I79_002888, 26S protease regulatory subunit 6A in Cricetulus griseus

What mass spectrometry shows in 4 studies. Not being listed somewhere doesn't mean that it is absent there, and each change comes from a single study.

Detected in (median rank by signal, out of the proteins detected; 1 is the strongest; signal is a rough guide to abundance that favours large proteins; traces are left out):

• CHO-K1 cells: rank 650 of 4400 (3 studies, 380 to 660)
• CHO-K1GS cells: rank 990 of 4700 (1 study)

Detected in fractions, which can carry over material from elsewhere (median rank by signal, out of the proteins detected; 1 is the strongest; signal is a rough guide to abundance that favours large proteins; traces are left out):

• CHO cells, subcellular fractions pooled: rank 520 of 4600 (1 study)